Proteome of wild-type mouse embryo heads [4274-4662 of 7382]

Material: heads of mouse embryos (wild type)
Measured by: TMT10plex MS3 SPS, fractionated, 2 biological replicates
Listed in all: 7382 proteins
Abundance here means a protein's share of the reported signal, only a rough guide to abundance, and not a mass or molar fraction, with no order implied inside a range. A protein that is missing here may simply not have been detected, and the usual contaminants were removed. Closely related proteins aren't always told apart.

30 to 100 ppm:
Symbol	Protein id	Description
Aagab	Q8R2R3	Alpha- and gamma-adaptin-binding protein p34
Abraxas2	Q3TCJ1	BRISC complex subunit Abraxas 2
Acan	Q61282	Aggrecan core protein
Acot13	Q9CQR4	Acyl-coenzyme A thioesterase 13
Acot2	Q9QYR9	Acyl-coenzyme A thioesterase 2, mitochondrial
Actbl2	Q8BFZ3	Beta-actin-like protein 2
Actr1b	Q8R5C5	Beta-centractin
Adam17	Q9Z0F8	Disintegrin and metalloproteinase domain-containing protein 17
Adprs	Q8CG72	ADP-ribosylhydrolase ARH3
Afg3l1	Q920A7	Mitochondrial inner membrane m-AAA protease component AFG3L1
Agap1	Q8BXK8	Arf-GAP with GTPase, ANK repeat and PH domain-containing protein 1
Agap3	Q8VHH5	Arf-GAP with GTPase, ANK repeat and PH domain-containing protein 3
Agpat3	Q9D517	1-acyl-sn-glycerol-3-phosphate acyltransferase gamma
Agpat4	Q8K4X7	1-acyl-sn-glycerol-3-phosphate acyltransferase delta
Ahdc1	Q6PAL7	Transcription factor Gibbin
Akap1	O08715	A-kinase anchor protein 1, mitochondrial
Amt	Q8CFA2	Aminomethyltransferase, mitochondrial
Angel2	Q8K1C0	Protein angel homolog 2
Ano10	Q8BH79	Anoctamin-10
Ano6	Q6P9J9	Anoctamin-6
Ap1g2	O88512	AP-1 complex subunit gamma-like 2
Apba2	P98084	Amyloid-beta A4 precursor protein-binding family A member 2
Apoo	Q9DCZ4	MICOS complex subunit Mic26
Arb2a	Q3TNH5	Cotranscriptional regulator ARB2A
Arf1	P84078	ADP-ribosylation factor 1
Arhgef25	Q9CWR0	Rho guanine nucleotide exchange factor 25
Arid3a	Q62431	AT-rich interactive domain-containing protein 3A
Ark2n	Q8BH50	Protein ARK2N
Arl2bp	Q9D385	ADP-ribosylation factor-like protein 2-binding protein
Arl8b	Q9CQW2	ADP-ribosylation factor-like protein 8B
Armcx1	Q9CX83	Armadillo repeat-containing X-linked protein 1
Armcx3	Q8BHS6	Armadillo repeat-containing X-linked protein 3
Arrb2	Q91YI4	Beta-arrestin-2
Ascc1	Q9D8Z1	Activating signal cointegrator 1 complex subunit 1
Atf2	P16951	Cyclic AMP-dependent transcription factor ATF-2
Atg5	Q99J83	Autophagy protein 5
Atp1a2	Q6PIE5	Sodium/potassium-transporting ATPase subunit alpha-2
Atp5me	Q06185	ATP synthase F(0) complex subunit e, mitochondrial
Babam1	Q3UI43	BRISC and BRCA1-A complex member 1
Bbs7	Q8K2G4	BBSome complex member BBS7
Bcl11a	Q9QYE3	BCL11 transcription factor A
Brf1	Q8CFK2	Transcription factor IIIB 90 kDa subunit
Bsdc1	Q80Y55	BSD domain-containing protein 1
Cab39l	Q9DB16	Calcium-binding protein 39-like
Cacna2d2	Q6PHS9	Voltage-dependent calcium channel subunit alpha-2/delta-2
Calcoco1	Q8CGU1	Calcium-binding and coiled-coil domain-containing protein 1
Camlg	P49070	Guided entry of tail-anchored proteins factor CAMLG
Casp8	O89110	Caspase-8
Cbfa2t2	O70374	Protein CBFA2T2
Ccdc134	Q8C7V8	Coiled-coil domain-containing protein 134
Ccdc174	Q3U155	Coiled-coil domain-containing protein 174
Ccdc43	Q9CR29	Coiled-coil domain-containing protein 43
Ccdc51	Q3URS9	Mitochondrial potassium channel
Ccdc91	Q9D8L5	Coiled-coil domain-containing protein 91
Ccm2	Q8K2Y9	Cerebral cavernous malformations protein 2 homolog
Ccnd2	P30280	G1/S-specific cyclin-D2
Cd34	Q64314	Hematopoietic progenitor cell antigen CD34
Cdc34	Q8CFI2	Ubiquitin-conjugating enzyme E2 R1
Cdca8	Q8BHX3	Borealin
Cdk14	O35495	Cyclin-dependent kinase 14
Cdkal1	Q91WE6	Threonylcarbamoyladenosine tRNA methylthiotransferase
Cep250	Q60952	Centrosome-associated protein CEP250
Cfap20	Q8BTU1	Cilia- and flagella-associated protein 20
Chmp2a	Q9DB34	Charged multivesicular body protein 2a
Chmp2b	Q8BJF9	Charged multivesicular body protein 2b
Chmp3	Q9CQ10	Charged multivesicular body protein 3
Cisd2	Q9CQB5	CDGSH iron-sulfur domain-containing protein 2
Cltb	Q6IRU5	Clathrin light chain B
Cnot7	Q60809	CCR4-NOT transcription complex subunit 7
Cntfr	O88507	Ciliary neurotrophic factor receptor subunit alpha
Col15a1	O35206	Collagen alpha-1(XV) chain
Col26a1	Q91VF6	Collagen alpha-1(XXVI) chain
Commd1	Q8K4M5	COMM domain-containing protein 1
Cops8	Q8VBV7	COP9 signalosome complex subunit 8
Cstf1	Q99LC2	Cleavage stimulation factor subunit 1
Cth	Q8VCN5	Cystathionine gamma-lyase
Cyb5a	P56395	Cytochrome b5
Cyb5r1	Q9DB73	NADH-cytochrome b5 reductase 1
Cyria	Q8BHZ0	CYFIP-related Rac1 interactor A
Ddx3y	Q62095	ATP-dependent RNA helicase DDX3Y
Ddx55	Q6ZPL9	ATP-dependent RNA helicase DDX55
Dhx34	Q9DBV3	Probable ATP-dependent RNA helicase DHX34
Dkk3	Q9QUN9	Dickkopf-related protein 3
Dmxl1	Q6PNC0	DmX-like protein 1
Dnajb6	O54946	DnaJ homolog subfamily B member 6
Dnajc21	E9Q8D0	DnaJ homolog subfamily C member 21
Dnajc6	Q80TZ3	Auxilin
Dnmbp	Q6TXD4	Dynamin-binding protein
Dpcd	Q8BPA8	Protein DPCD
Dph5	Q9CWQ0	Diphthine methyl ester synthase
Dsp	E9Q557	Desmoplakin
Dysf	Q9ESD7	Dysferlin
Ecd	Q9CS74	Protein ecdysoneless homolog
Echdc1	Q9D9V3	Ethylmalonyl-CoA decarboxylase
Eif1	P48024	Eukaryotic translation initiation factor 1
Eif1ax	Q8BMJ3	Eukaryotic translation initiation factor 1A, X-chromosomal
Elf2	Q9JHC9	ETS-related transcription factor Elf-2
Elp5	Q99L85	Elongator complex protein 5
Eml2	Q7TNG5	Echinoderm microtubule-associated protein-like 2
Epn1	Q80VP1	Epsin-1
Eral1	Q9CZU4	GTPase Era, mitochondrial
Erlec1	Q8VEH8	Endoplasmic reticulum lectin 1
Ess2	O70279	Splicing factor ESS-2 homolog
Exd2	Q8VEG4	Exonuclease 3'-5' domain-containing protein 2
Exog	Q8C163	Nuclease EXOG, mitochondrial
Faim	Q9WUD8	Fas apoptotic inhibitory molecule 1
Fam107b	Q3TGF2	Protein FAM107B
Fastkd2	Q922E6	FAST kinase domain-containing protein 2, mitochondrial
Fbxl19	Q6PB97	F-box/LRR-repeat protein 19
Fbxo42	Q6PDJ6	F-box only protein 42
Fchsd2	Q3USJ8	F-BAR and double SH3 domains protein 2
Fgfr1	P16092	Fibroblast growth factor receptor 1
Foxp4	Q9DBY0	Forkhead box protein P4
Fyn	P39688	Tyrosine-protein kinase Fyn
Fzd1	O70421	Frizzled-1
Gabpb1	Q00420	GA-binding protein subunit beta-1
Gale	Q8R059	UDP-glucose 4-epimerase
Gan	Q8CA72	Gigaxonin
Gatb	Q99JT1	Glutamyl-tRNA(Gln) amidotransferase subunit B, mitochondrial
Gemin6	Q9CX53	Gem-associated protein 6
Gfpt2	Q9Z2Z9	Glutamine--fructose-6-phosphate aminotransferase [isomerizing] 2
Gfra1	P97785	GDNF family receptor alpha-1
Gigyf1	Q99MR1	GRB10-interacting GYF protein 1
Glce	Q9EPS3	D-glucuronyl C5-epimerase
Glipr2	Q9CYL5	Golgi-associated plant pathogenesis-related protein 1
Gnpda1	O88958	Glucosamine-6-phosphate deaminase 1
Golm2	Q6P2L7	Protein GOLM2
Gopc	Q8BH60	Golgi-associated PDZ and coiled-coil motif-containing protein
Gorasp1	Q91X51	Golgi reassembly-stacking protein 1
Gosr2	O35166	Golgi SNAP receptor complex member 2
Gpam	Q61586	Glycerol-3-phosphate acyltransferase 1, mitochondrial
Gpc2	Q8BKV1	Glypican-2
Gpc3	Q8CFZ4	Glypican-3
Gpm6a	P35802	Neuronal membrane glycoprotein M6-a
Gpn2	Q8VEJ1	GPN-loop GTPase 2
Gpx8	Q9D7B7	Probable glutathione peroxidase 8
Gspt2	Q149F3	Eukaryotic peptide chain release factor GTP-binding subunit ERF3B
Gtpbp2	Q3UJK4	GTP-binding protein 2
Gucy1b1	O54865	Guanylate cyclase soluble subunit beta-1
H3-3a	P84244	Histone H3.3
H6pd	Q8CFX1	GDH/6PGL endoplasmic bifunctional protein
Hagh	Q99KB8	Hydroxyacylglutathione hydrolase, mitochondrial
Hdac4	Q6NZM9	Histone deacetylase 4
Hdhd3	Q9CYW4	Haloacid dehalogenase-like hydrolase domain-containing protein 3
Hdhd5	Q91WM2	Haloacid dehalogenase-like hydrolase domain-containing 5
Hebp1	Q9R257	Heme-binding protein 1
Hecw2	Q6I6G8	E3 ubiquitin-protein ligase HECW2
Hibadh	Q99L13	3-hydroxyisobutyrate dehydrogenase, mitochondrial
Hint2	Q9D0S9	Adenosine 5'-monophosphoramidase HINT2
Hltf	Q6PCN7	Helicase-like transcription factor
Hmmr	Q00547	Hyaluronan mediated motility receptor
Hspbap1	Q8BK58	HSPB1-associated protein 1
Ice1	E9Q286	Little elongation complex subunit 1
Id4	P41139	DNA-binding protein inhibitor ID-4
Ift56	Q8BS45	Intraflagellar transport protein 56
Ift80	Q8K057	Intraflagellar transport protein 80 homolog
Igsf8	Q8R366	Immunoglobulin superfamily member 8
Il6st	Q00560	Interleukin-6 receptor subunit beta
Ilvbl	Q8BU33	2-hydroxyacyl-CoA lyase 2
Imp3	Q921Y2	U3 small nucleolar ribonucleoprotein protein IMP3
Itga2	Q62469	Integrin alpha-2
Jag1	Q9QXX0	Protein jagged-1
Kat6a	Q8BZ21	Histone acetyltransferase KAT6A
Kcmf1	Q80UY2	E3 ubiquitin-protein ligase KCMF1
Kcnab2	P62482	Voltage-gated potassium channel subunit beta-2
Kctd10	Q922M3	BTB/POZ domain-containing adapter for CUL3-mediated RhoA degradation protein 3
Khnyn	Q80U38	Protein KHNYN
Kiaa0319l	Q8K135	Dyslexia-associated protein KIAA0319-like protein
Kif13a	Q9EQW7	Kinesin-like protein KIF13A
Kit	P05532	Mast/stem cell growth factor receptor Kit
Klhl9	Q6ZPT1	Kelch-like protein 9
L3hypdh	Q9CXA2	Trans-L-3-hydroxyproline dehydratase
Lactb	Q9EP89	Serine beta-lactamase-like protein LACTB, mitochondrial
Lamtor1	Q9CQ22	Ragulator complex protein LAMTOR1
Lamtor2	Q9JHS3	Ragulator complex protein LAMTOR2
Lamtor5	Q9D1L9	Ragulator complex protein LAMTOR5
Lnpep	Q8C129	Leucyl-cystinyl aminopeptidase
Lrch3	Q8BVU0	DISP complex protein LRCH3
Lrp6	O88572	Low-density lipoprotein receptor-related protein 6
Lrrc41	Q8K1C9	Leucine-rich repeat-containing protein 41
Mab21l2	Q8BPP1	Protein mab-21-like 2
Maip1	Q8BHE8	m-AAA protease-interacting protein 1, mitochondrial
Map3k20	Q9ESL4	Mitogen-activated protein kinase kinase kinase 20
Map4k3	Q99JP0	Mitogen-activated protein kinase kinase kinase kinase 3
Mapk3	Q63844	Mitogen-activated protein kinase 3
Marf1	Q8BJ34	Meiosis regulator and mRNA stability factor 1
Mark2	Q05512	Serine/threonine-protein kinase MARK2
Matn1	P51942	Matrilin-1
Mb21d2	Q8C525	Nucleotidyltransferase MB21D2
Mcl1	P97287	Induced myeloid leukemia cell differentiation protein Mcl-1 homolog
Med22	Q62276	Mediator of RNA polymerase II transcription subunit 22
Memo1	Q91VH6	Protein MEMO1
Mettl9	Q9EPL4	Protein-L-histidine N-pros-methyltransferase
Mff	Q6PCP5	Mitochondrial fission factor
Mga	A2AWL7	MAX gene-associated protein
Micall1	Q8BGT6	MICAL-like protein 1
Micos13	Q8R404	MICOS complex subunit MIC13
Mid1	O70583	E3 ubiquitin-protein ligase Midline-1
Mindy1	Q76LS9	Ubiquitin carboxyl-terminal hydrolase MINDY-1
Mipep	A6H611	Mitochondrial intermediate peptidase
Mmtag2	Q99LX5	Multiple myeloma tumor-associated protein 2 homolog
Mphosph6	Q9D1Q1	M-phase phosphoprotein 6
Mpnd	Q3TV65	MPN domain-containing protein
Mpped2	Q9CZJ0	Metallophosphoesterase MPPED2
Mrpl15	Q9CPR5	Large ribosomal subunit protein uL15m
Mrpl17	Q9D8P4	Large ribosomal subunit protein bL17m
Mrpl24	Q9CQ06	Large ribosomal subunit protein uL24m
Mrpl32	Q9DCI9	Large ribosomal subunit protein bL32m
Mrpl40	Q9Z2Q5	Large ribosomal subunit protein mL40
Mrpl47	Q8K2Y7	Large ribosomal subunit protein uL29m
Mrpl48	Q8JZS9	Large ribosomal subunit protein mL48
Mrpl50	Q8VDT9	Large ribosomal subunit protein mL50
Mrpl58	Q8R035	Large ribosomal subunit protein mL62
Mrps23	Q8VE22	Small ribosomal subunit protein mS23
Mrps28	Q9CY16	Small ribosomal subunit protein bS1m
Msl1	Q6PDM1	Male-specific lethal 1 homolog
Mt-Cyb	P00158	Cytochrome b
Mt2	P02798	Metallothionein-2
Myd88	P22366	Myeloid differentiation primary response protein MyD88
Myl6b	Q8CI43	Myosin light chain 6B
Naa20	P61600	N-alpha-acetyltransferase 20
Nacc1	Q7TSZ8	Nucleus accumbens-associated protein 1
Ncoa2	Q61026	Nuclear receptor coactivator 2
Ndc80	Q9D0F1	Kinetochore protein NDC80 homolog
Nde1	Q9CZA6	Nuclear distribution protein nudE homolog 1
Nfic	P70255	Nuclear factor 1 C-type
Nfrkb	Q6PIJ4	Nuclear factor related to kappa-B-binding protein
Nfx1	B1AY10	Transcriptional repressor NF-X1
Nlrx1	Q3TL44	NLR family member X1
Nol6	Q8R5K4	Nucleolar protein 6
Nqo2	Q9JI75	Ribosyldihydronicotinamide dehydrogenase [quinone]
Nr2e1	Q64104	Nuclear receptor subfamily 2 group E member 1
Nrde2	Q80XC6	Nuclear exosome regulator NRDE2
Nrf1	Q9WU00	Nuclear respiratory factor 1
Nsa2	Q9CR47	Ribosome biogenesis protein NSA2 homolog
Nsmaf	O35242	Protein FAN
Ntmt1	Q8R2U4	N-terminal Xaa-Pro-Lys N-methyltransferase 1
Oc90	Q9Z0L3	Otoconin-90
Orc2	Q60862	Origin recognition complex subunit 2
Ormdl3	Q9CPZ6	ORM1-like protein 3
Osbpl11	Q8CI95	Oxysterol-binding protein-related protein 11
Oxa1l	Q8BGA9	Mitochondrial inner membrane protein OXA1L
Oxr1	Q4KMM3	Oxidation resistance protein 1
Pan3	Q640Q5	PAN2-PAN3 deadenylation complex subunit Pan3
Pawr	Q925B0	PRKC apoptosis WT1 regulator protein
Pcp4	P63054	Calmodulin regulator protein PCP4
Pdrg1	P59048	p53 and DNA damage-regulated protein 1
Pecam1	Q08481	Platelet endothelial cell adhesion molecule
Phf21a	Q6ZPK0	PHD finger protein 21A
Phip	Q8VDD9	PH-interacting protein
Pi4k2a	Q2TBE6	Phosphatidylinositol 4-kinase type 2-alpha
Pias1	O88907	E3 SUMO-protein ligase PIAS1
Pias4	Q9JM05	E3 SUMO-protein ligase PIAS4
Pid1	Q3UBG2	PTB-containing, cubilin and LRP1-interacting protein
Pigk	Q9CXY9	GPI-anchor transamidase
Pip4k2a	O70172	Phosphatidylinositol 5-phosphate 4-kinase type-2 alpha
Pip4k2b	Q80XI4	Phosphatidylinositol 5-phosphate 4-kinase type-2 beta
Pla2g15	Q8VEB4	Lysosomal phospholipase A and acyltransferase
Plgrkt	Q9D3P8	Plasminogen receptor (KT)
Plxnd1	Q3UH93	Plexin-D1
Pms2	P54279	Mismatch repair endonuclease PMS2
Polr3d	Q91WD1	DNA-directed RNA polymerase III subunit RPC4
Pomp	Q9CQT5	Proteasome maturation protein
Ppfibp2	O35711	Liprin-beta-2
Ppp1cc	P63087	Serine/threonine-protein phosphatase PP1-gamma catalytic subunit
Psmg3	Q9CZH3	Proteasome assembly chaperone 3
Ptp4a2	O70274	Protein tyrosine phosphatase type IVA 2
Ptpn2	Q06180	Tyrosine-protein phosphatase non-receptor type 2
Pwwp2a	Q69Z61	PWWP domain-containing protein 2A
Pym1	Q8CHP5	Partner of Y14 and mago
Q8BGC1	Q8BGC1	UPF0489 protein C5orf22 homolog
Q8C5K5	Q8C5K5	Uncharacterized protein CXorf38 homolog
Q8K039	Q8K039	Uncharacterized protein KIAA1143 homolog
Q9CWU4	Q9CWU4	UPF0690 protein C1orf52 homolog
R3hdm2	Q80TM6	R3H domain-containing protein 2
Rab11fip2	G3XA57	Rab11 family-interacting protein 2
Rab33a	P97950	Ras-related protein Rab-33A
Rab3c	P62823	Ras-related protein Rab-3C
Rab4a	P56371	Ras-related protein Rab-4A
Rab5b	P61021	Ras-related protein Rab-5B
Rabepk	Q8VCH5	Rab9 effector protein with kelch motifs
Rabgap1l	A6H6A9	Rab GTPase-activating protein 1-like
Rap2a	Q80ZJ1	Ras-related protein Rap-2a
Rap2b	P61226	Ras-related protein Rap-2b
Rassf4	Q8CB96	Ras association domain-containing protein 4
Rbck1	Q9WUB0	RanBP-type and C3HC4-type zinc finger-containing protein 1
Rbm12b2	Q66JV4	RNA-binding protein 12B-B
Rbm42	Q91V81	RNA-binding protein 42
Rbms2	Q8VC70	RNA-binding motif, single-stranded-interacting protein 2
Rchy1	Q9CR50	RING finger and CHY zinc finger domain-containing protein 1
Rcl1	Q9JJT0	RNA 3'-terminal phosphate cyclase-like protein
Rcor1	Q8CFE3	REST corepressor 1
Retreg2	Q6NS82	Reticulophagy regulator 2
Rexo1	Q7TT28	RNA exonuclease 1 homolog
Rfx1	P48377	MHC class II regulatory factor RFX1
Rhot2	Q8JZN7	Mitochondrial Rho GTPase 2
Rimoc1	Q8BR90	RAB7A-interacting MON1-CCZ1 complex subunit 1
Rnaset2a	C0HKG5	Ribonuclease T2-A
Rnf14	Q9JI90	E3 ubiquitin-protein ligase RNF14
Ror1	Q9Z139	Inactive tyrosine-protein kinase transmembrane receptor ROR1
Rpgr	Q9R0X5	X-linked retinitis pigmentosa GTPase regulator
Rpusd2	Q149F1	Pseudouridylate synthase RPUSD2
Rrp7a	Q9D1C9	Ribosomal RNA-processing protein 7 homolog A
Rrp8	Q9DB85	Ribosomal RNA-processing protein 8
Rsrc2	A2RTL5	Arginine/serine-rich coiled-coil protein 2
Rtf2	Q99K95	Replication termination factor 2
Rtkn	Q8C6B2	Rhotekin
Rusf1	Q91W34	RUS family member 1
Rybp	Q8CCI5	RING1 and YY1-binding protein
Samd4b	Q80XS6	Protein Smaug homolog 2
Sap130	Q8BIH0	Histone deacetylase complex subunit SAP130
Scube1	Q6NZL8	Signal peptide, CUB and EGF-like domain-containing protein 1
Sdc1	P18828	Syndecan-1
Sec11a	Q9R0P6	Signal peptidase complex catalytic subunit SEC11A
Sepsecs	Q6P6M7	O-phosphoseryl-tRNA(Sec) selenium transferase
Setd7	Q8VHL1	Histone-lysine N-methyltransferase SETD7
Shroom4	Q1W617	Protein Shroom4
Sinhcaf	Q8C8M1	SIN3-HDAC complex-associated factor
Six1	Q62231	Homeobox protein SIX1
Slc1a4	O35874	Neutral amino acid transporter A
Slc2a3	P32037	Solute carrier family 2, facilitated glucose transporter member 3
Slit3	Q9WVB4	Slit homolog 3 protein
Smad3	Q8BUN5	Mothers against decapentaplegic homolog 3
Snrpg	P62309	Small nuclear ribonucleoprotein G
Snx17	Q8BVL3	Sorting nexin-17
Sorbs1	Q62417	Sorbin and SH3 domain-containing protein 1
Sox5	P35710	Transcription factor SOX-5
Spcs3	Q6ZWQ7	Signal peptidase complex subunit 3
Sptlc1	O35704	Serine palmitoyltransferase 1
Sra1	Q80VJ2	Steroid receptor RNA activator 1
Ss18	Q62280	Protein SSXT
Stat2	Q9WVL2	Signal transducer and activator of transcription 2
Stmn2	P55821	Stathmin-2
Stx1a	O35526	Syntaxin-1A
Stx7	O70439	Syntaxin-7
Sufu	Q9Z0P7	Suppressor of fused homolog
Syne1	Q6ZWR6	Nesprin-1
Synj2bp	Q9D6K5	Synaptojanin-2-binding protein
Taf2	Q8C176	Transcription initiation factor TFIID subunit 2
Taf7	Q9R1C0	Transcription initiation factor TFIID subunit 7
Tbk1	Q9WUN2	Serine/threonine-protein kinase TBK1
Tbpl1	P62340	TATA box-binding protein-like 1
Tecpr1	Q80VP0	Tectonin beta-propeller repeat-containing protein 1
Tgfbr1	Q64729	TGF-beta receptor type-1
Thg1l	Q9CY52	Probable tRNA(His) guanylyltransferase
Timm8a1	Q9WVA2	Mitochondrial import inner membrane translocase subunit Tim8 A
Timm8b	P62077	Mitochondrial import inner membrane translocase subunit Tim8 B
Tk1	P04184	Thymidine kinase, cytosolic
Tmed1	Q3V009	Transmembrane emp24 domain-containing protein 1
Tmem132a	Q922P8	Transmembrane protein 132A
Tmem245	B1AZA5	Transmembrane protein 245
Tmsb10	Q6ZWY8	Thymosin beta-10
Tpp1	O89023	Tripeptidyl-peptidase 1
Tra2b	P62996	Transformer-2 protein homolog beta
Triap1	Q9D8Z2	TP53-regulated inhibitor of apoptosis 1
Trip6	Q9Z1Y4	Thyroid receptor-interacting protein 6
Trmt10a	Q8C1Z8	tRNA methyltransferase 10 homolog A
Tspan6	O70401	Tetraspanin-6
Ttc33	Q9D6K7	Tetratricopeptide repeat protein 33
Ttc38	A3KMP2	Tetratricopeptide repeat protein 38
Ttc7b	E9Q6P5	Tetratricopeptide repeat protein 7B
Ube2j1	Q9JJZ4	Ubiquitin-conjugating enzyme E2 J1
Ube2v1	Q9CZY3	Ubiquitin-conjugating enzyme E2 variant 1
Uqcrq	Q9CQ69	Cytochrome b-c1 complex subunit 8
Usp45	Q8K387	Ubiquitin carboxyl-terminal hydrolase 45
Usp46	P62069	Ubiquitin carboxyl-terminal hydrolase 46
Vamp7	P70280	Vesicle-associated membrane protein 7
Vill	Q91YD6	Villin-like protein
Vps37a	Q8CHS8	Vacuolar protein sorting-associated protein 37A
Wbp2	P97765	WW domain-binding protein 2
Wbp4	Q61048	WW domain-binding protein 4
Wdr41	Q3UDP0	WD repeat-containing protein 41
Wdr44	Q6NVE8	WD repeat-containing protein 44
Wdr45	Q91VM3	WD repeat domain phosphoinositide-interacting protein 4
Wdr45b	Q9CR39	WD repeat domain phosphoinositide-interacting protein 3
Wdr54	Q9R0D8	WD repeat-containing protein 54
Wdr55	Q9CX97	WD repeat-containing protein 55
Wdr73	Q9CWR1	Integrator complex assembly factor WDR73
Wdr89	Q9D0R9	WD repeat-containing protein 89
Wwp2	Q9DBH0	NEDD4-like E3 ubiquitin-protein ligase WWP2
Yju2	Q9D6J3	Splicing factor YJU2
Zfp37	P17141	Zinc finger protein 37
Zfp91	Q62511	E3 ubiquitin-protein ligase ZFP91
Zfpl1	Q9DB43	Zinc finger protein-like 1
Zmat2	Q9CPW7	Zinc finger matrin-type protein 2
Znf24	Q91VN1	Zinc finger protein 24
Znf771	Q8BJ90	Zinc finger protein 771
Znf800	Q0VEE6	Zinc finger protein 800
Zscan21	Q07231	Zinc finger and SCAN domain-containing protein 21